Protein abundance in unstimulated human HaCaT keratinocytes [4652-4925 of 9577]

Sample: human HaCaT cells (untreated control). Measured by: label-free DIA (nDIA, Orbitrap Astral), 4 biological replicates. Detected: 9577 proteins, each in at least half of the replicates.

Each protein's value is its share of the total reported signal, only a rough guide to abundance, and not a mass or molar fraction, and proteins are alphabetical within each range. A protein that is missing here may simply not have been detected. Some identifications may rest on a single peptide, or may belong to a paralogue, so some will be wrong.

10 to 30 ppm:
4-aminobutyrate aminotransferase, mitochondrial (ABAT); Lysophosphatidic acid phosphatase type 6 (ACP6); Beta-centractin (ACTR1B); Adhesion G protein-coupled receptor E5 (ADGRE5); AF4/FMR2 family member 4 (AFF4); N(4)-(beta-N-acetylglucosaminyl)-L-asparaginase (AGA); Arf-GAP with GTPase, ANK repeat and PH domain-containing protein 3 (AGAP3); Type-1 angiotensin II receptor-associated protein (AGTRAP); Adenylate kinase isoenzyme 6 (AK6); A-kinase anchor protein 17A (AKAP17A).
RAC-beta serine/threonine-protein kinase (AKT2); Dol-P-Man:Man(5)GlcNAc(2)-PP-Dol alpha-1,3-mannosyltransferase (ALG3); Ankyrin repeat and MYND domain-containing protein 2 (ANKMY2); AP-3 complex subunit sigma-2 (AP3S2); Apoptotic protease-activating factor 1 (APAF1); DCC-interacting protein 13-alpha (APPL1); Rho GTPase-activating protein 12 (ARHGAP12); Rho GTPase-activating protein 23 (ARHGAP23); Protein ARK2N (ARK2N); ATPase family AAA domain-containing protein 2B (ATAD2B).
Autophagy-related protein 101 (ATG101); Autophagy protein 5 (ATG5); Serine-protein kinase ATM (ATM); Phospholipid-transporting ATPase IC (ATP8B1); ATP synthase mitochondrial F1 complex assembly factor 2 (ATPAF2); Ataxin-2 (ATXN2); BRISC and BRCA1-A complex member 1 (BABAM1); B-cell CLL/lymphoma 7 protein family member B (BCL7B); Protein bicaudal D homolog 1 (BICD1); BLOC-1-related complex subunit 5 (BORCS5).
Serine hydrolase BPHL (BPHL); BRCA1-associated protein (BRAP); Bromodomain-containing protein 7 (BRD7); CDK2-associated and cullin domain-containing protein 1 (CACUL1); Calmodulin-regulated spectrin-associated protein 1 (CAMSAP1); Soluble calcium-activated nucleotidase 1 (CANT1); E3 ubiquitin-protein ligase Hakai (CBLL1); E3 SUMO-protein ligase CBX4 (CBX4); Coiled-coil domain-containing protein 137 (CCDC137); Cyclin-C (CCNC).
Cyclin-H (CCNH); Serine/threonine-protein kinase MRCK alpha (CDC42BPA); Cell division control protein 45 homolog (CDC45); Cyclin-dependent kinase 6 (CDK6); CDKN2A-interacting protein (CDKN2AIP); Cadherin EGF LAG seven-pass G-type receptor 2 (CELSR2); Centrosome-associated protein CEP250 (CEP250); Centrosomal protein of 44 kDa (CEP44); Chondroitin sulfate synthase 1 (CHSY1); Chromosome transmission fidelity protein 8 homolog (CHTF8).
Claudin-7 (CLDN7); Metal transporter CNNM4 (CNNM4); Protein canopy homolog 3 (CNPY3); Collagen alpha-1(XII) chain (COL12A1); COMM domain-containing protein 5 (COMMD5); COMM domain-containing protein 7 (COMMD7); Coordinator of PRMT5 and differentiation stimulator (COPRS); Cytochrome c oxidase assembly protein COX16 homolog, mitochondrial (COX16); Carnitine O-acetyltransferase (CRAT); Rootletin (CROCC).
Very large A-kinase anchor protein (CRYBG3); Epithelial discoidin domain-containing receptor 1 (DDR1); ATP-dependent RNA helicase DDX19B (DDX19B); Desumoylating isopeptidase 1 (DESI1); Dehydrogenase/reductase SDR family member 11 (DHRS11); Disco-interacting protein 2 homolog C (DIP2C); Protein DPCD (DPCD); Protein C-mannosyl-transferase DPY19L1 (DPY19L1); tRNA-dihydrouridine(16/17) synthase [NAD(P)(+)]-like (DUS1L); Segment polarity protein dishevelled homolog DVL-2 (DVL2).
Peroxisomal bifunctional enzyme (EHHADH); Histone-lysine N-methyltransferase EHMT1 (EHMT1); ETS-related transcription factor Elf-1 (ELF1); E1A-binding protein p400 (EP400); Epsin-1 (EPN1); Epsin-2 (EPN2); ERI1 exoribonuclease 3 (ERI3); Endoplasmic reticulum lectin 1 (ERLEC1); Protein phosphatase EYA3 (EYA3); Protein FAM32A (FAM32A).
Protein FAM98C (FAM98C); Squalene synthase (FDFT1); Acidic fibroblast growth factor intracellular-binding protein (FIBP); Formin-like protein 2 (FMNL2); Forkhead box protein K2 (FOXK2); Polypeptide N-acetylgalactosaminyltransferase 3 (GALNT3); Gigaxonin (GAN); Glutamyl-tRNA(Gln) amidotransferase subunit C, mitochondrial (GATC); Ribosome-releasing factor 2, mitochondrial (GFM2); Glycosyltransferase 8 domain-containing protein 1 (GLT8D1).
Guanine nucleotide-binding protein G(I)/G(S)/G(O) subunit gamma-10 (GNG10); GON-4-like protein (GON4L); Alanine aminotransferase 2 (GPT2); Growth factor receptor-bound protein 7 (GRB7); Glutathione S-transferase theta-1 (GSTT1); Histone H3.3 (H3-3A); GDH/6PGL endoplasmic bifunctional protein (H6PD); HAUS augmin-like complex subunit 4 (HAUS4); Probable helicase with zinc finger domain (HELZ); Protein Hook homolog 1 (HOOK1).
Iron-sulfur cluster co-chaperone protein HscB (HSCB); Insulin-like growth factor-binding protein 3 (IGFBP3); Inhibitor of nuclear factor kappa-B kinase subunit beta (IKBKB); INO80 complex subunit E (INO80E); Integrator complex subunit 10 (INTS10); Integrator complex subunit 14 (INTS14); Integrator complex subunit 4 (INTS4); Interferon regulatory factor 3 (IRF3); Influenza virus NS1A-binding protein (IVNS1ABP); Protein jagunal homolog 1 (JAGN1).
Transcription factor JunD (JUND); Uncharacterized protein KIAA2013 (KIAA2013); Kinesin-like protein KIF3B (KIF3B); Keratin, type I cytoskeletal 16 (KRT16); Low density lipoprotein receptor adapter protein 1 (LDLRAP1); Volume-regulated anion channel subunit LRRC8E (LRRC8E); LYR motif-containing protein 4 (LYRM4); Metastasis-associated in colon cancer protein 1 (MACC1); MAP kinase-activating death domain protein (MADD); E3 ubiquitin-protein transferase MAEA (MAEA).
Membrane-associated guanylate kinase, WW and PDZ domain-containing protein 1 (MAGI1); Mitogen-activated protein kinase kinase kinase 4 (MAP3K4); Mitogen-activated protein kinase kinase kinase kinase 5 (MAP4K5); MAU2 chromatid cohesion factor homolog (MAU2); Acyl-coenzyme A thioesterase MBLAC2 (MBLAC2); Muscleblind-like protein 2 (MBNL2); Magnesium-dependent phosphatase 1 (MDP1); Chromatin modification-related protein MEAF6 (MEAF6); Mediator of RNA polymerase II transcription subunit 30 (MED30); Uroporphyrinogen-III synthase (Mgu).
[F-actin]-monooxygenase MICAL3 (MICAL3); Target of rapamycin complex subunit LST8 (MLST8); Protein MMS22-like (MMS22L); MOB kinase activator 1A (MOB1A); M-phase phosphoprotein 6 (MPHOSPH6); Small ribosomal subunit protein uS11m (MRPS11); Myocardin-related transcription factor A (MRTFA); Cytochrome b (MT-CYB); NADH-ubiquinone oxidoreductase chain 4 (MT-ND4); Methenyltetrahydrofolate synthase domain-containing protein (MTHFSD).
Metaxin-3 (MTX3); Myelin expression factor 2 (MYEF2); Neuron navigator 1 (NAV1); Condensin-2 complex subunit G2 (NCAPG2); Merlin (NF2); NF-kappa-B inhibitor alpha (NFKBIA); Tumor necrosis factor receptor superfamily member 16 (NGFR); Protein NipSnap homolog 3B (NIPSNAP3B); Nicotinamide riboside kinase 1 (NMRK1); Nucleolar protein 8 (NOL8).
Nuclear exosome regulator NRDE2 (NRDE2); Nuclear respiratory factor 1 (NRF1); Kinetochore-associated protein NSL1 homolog (NSL1); Non-structural maintenance of chromosomes element 1 homolog (NSMCE1); 5'-nucleotidase domain-containing protein 2 (NT5DC2); Optic atrophy 3 protein (OPA3); Origin recognition complex subunit 5 (ORC5); Oxysterol-binding protein-related protein 5 (OSBPL5); tRNA N6-adenosine threonylcarbamoyltransferase, mitochondrial (OSGEPL1); Prenylcysteine oxidase 1-like (PCYOX1L).
PDZ domain-containing protein 11 (PDZD11); Peroxisomal ATPase PEX1 (PEX1); Peroxisomal membrane protein PEX13 (PEX13); 6-phosphofructo-2-kinase/fructose-2,6-bisphosphatase 3 (PFKFB3); Phosphorylase b kinase regulatory subunit alpha, liver isoform (PHKA2); GPI ethanolamine phosphate transferase 2, catalytic subunit (PIGG); 1-phosphatidylinositol 4,5-bisphosphate phosphodiesterase delta-1 (PLCD1); Pleckstrin homology domain-containing family A member 5 (PLEKHA5); Pleckstrin homology domain-containing family G member 3 (PLEKHG3); Plexin-A2 (PLXNA2).
Plexin-A4 (PLXNA4); Xaa-Arg dipeptidase (PM20D2); Mismatch repair endonuclease PMS2 (PMS2); DNA polymerase epsilon catalytic subunit A (POLE); DNA-directed RNA polymerase III subunit RPC2 (POLR3B); DNA-directed RNA polymerase III subunit RPC6 (POLR3F); DNA-directed RNA polymerase, mitochondrial (POLRMT); Inositol hexakisphosphate and diphosphoinositol-pentakisphosphate kinase 1 (PPIP5K1); Serine/threonine-protein phosphatase 4 regulatory subunit 2 (PPP4R2); Protein kinase C alpha type (PRKCA).
Protein kinase C delta type (PRKCD); Serine/threonine-protein kinase D1 (PRKD1); Phosphatidylglycerophosphatase and protein-tyrosine phosphatase 1 (PTPMT1); Tyrosine-protein phosphatase non-receptor type 13 (PTPN13); Poliovirus receptor (PVR); Peroxisomal membrane protein 4 (PXMP4); Ras-related protein Rab-33B (RAB33B); Ras-related protein Rab-8B (RAB8B); Rab GTPase-binding effector protein 1 (RABEP1); Ran-binding protein 9 (RANBP9).
RNA-binding protein 47 (RBM47); Chaperone Ric-8B (RIC8B); E3 ubiquitin-protein ligase RNF185 (RNF185); Pseudouridylate synthase RPUSD2 (RPUSD2); RWD domain-containing protein 1 (RWDD1); Protein S100-A2 (S100A2); Histone deacetylase complex subunit SAP130 (SAP130); Spindle assembly abnormal protein 6 homolog (SASS6); Syntenin-2 (SDCBP2); Vesicle-trafficking protein SEC22a (SEC22A).
Selenide, water dikinase 2 (SEPHS2); Histone-lysine N-methyltransferase SETDB1 (SETDB1); Sideroflexin-4 (SFXN4); SH3 and multiple ankyrin repeat domains protein 2 (SHANK2); E3 ubiquitin-protein ligase SHPRH (SHPRH); Signal-induced proliferation-associated 1-like protein 3 (SIPA1L3); Solute carrier family 12 member 9 (SLC12A9); Sodium-dependent phosphate transporter 2 (SLC20A2); Mitochondrial carnitine/acylcarnitine carrier protein (SLC25A20); Long-chain fatty acid transport protein 1 (SLC27A1).
UDP-galactose translocator (SLC35A2); Sodium-coupled neutral amino acid transporter 5 (SLC38A5); Sodium/hydrogen exchanger 1 (SLC9A1); Structural maintenance of chromosomes protein 5 (SMC5); U4/U6.U5 small nuclear ribonucleoprotein 27 kDa protein (SNRNP27); Sorting nexin-33 (SNX33); Son of sevenless homolog 1 (SOS1); Ankyrin repeat domain-containing protein SOWAHC (SOWAHC); Transcription factor Sp1 (SP1); Signal peptide peptidase-like 2A (SPPL2A).
Serine palmitoyltransferase 3 (SPTLC3); Serum response factor-binding protein 1 (SRFBP1); Syntaxin-17 (STX17); Polycomb protein SUZ12 (SUZ12); Pre-mRNA-splicing factor SYF2 (SYF2); Synaptojanin-2 (SYNJ2); Synaptotagmin-like protein 1 (SYTL1); Transforming acidic coiled-coil-containing protein 3 (TACC3); Protein TANC1 (TANC1); Serine/threonine-protein kinase TAO2 (TAOK2).
RISC-loading complex subunit TARBP2 (TARBP2); TBC1 domain family member 24 (TBC1D24); Transcription factor 20 (TCF20); Tyrosyl-DNA phosphodiesterase 1 (TDP1); Transforming growth factor-beta-induced protein ig-h3 (TGFBI); Trimethylguanosine synthase (TGS1); Mitochondrial import inner membrane translocase subunit Tim17-B (TIMM17B); Tight junction-associated protein 1 (TJAP1); Delta(14)-sterol reductase TM7SF2 (TM7SF2); Complex I assembly factor TMEM126B, mitochondrial (TMEM126B).
Transmembrane protein 131 (TMEM131); Transmembrane protein 209 (TMEM209); Transmembrane protein 41B (TMEM41B); Trinucleotide repeat-containing gene 18 protein (TNRC18); Tensin-4 (TNS4); Quinone oxidoreductase PIG3 (TP53I3); Trafficking protein particle complex subunit 12 (TRAPPC12); Trafficking protein particle complex subunit 13 (TRAPPC13); TSC22 domain family protein 3 (TSC22D3); U5 small nuclear ribonucleoprotein TSSC4 (TSSC4).
Tetratricopeptide repeat protein 39C (TTC39C); Tetratricopeptide repeat protein 4 (TTC4); Tuftelin (TUFT1); Terminal uridylyltransferase 7 (TUT7); Ubiquitin-conjugating enzyme E2 H (UBE2H); Ubiquitin-like protein 7 (UBL7); E3 ubiquitin-protein ligase UBR1 (UBR1); Up-regulator of cell proliferation (URGCP); Ubiquitin carboxyl-terminal hydrolase 40 (USP40); Ubiquitin carboxyl-terminal hydrolase 46 (USP46).
Vacuolar protein sorting-associated protein 26C (VPS26C); VPS35 endosomal protein-sorting factor-like (VPS35L); Vacuolar protein sorting-associated protein 37C (VPS37C); Vacuolar protein sorting-associated protein 41 homolog (VPS41); Vesicle transport through interaction with t-SNAREs homolog 1A (VTI1A); WD repeat-containing protein 37 (WDR37); tRNA (34-2'-O)-methyltransferase regulator WDR6 (WDR6); Wolframin (WFS1); Pre-mRNA-splicing regulator WTAP (WTAP); Xyloside xylosyltransferase 1 (XXYLT1).
Zinc finger CCHC-type and RNA-binding motif-containing protein 1 (ZCRB1); Zinc finger protein-like 1 (ZFPL1); Zinc finger MYM-type protein 3 (ZMYM3); Zinc finger protein 687 (ZNF687).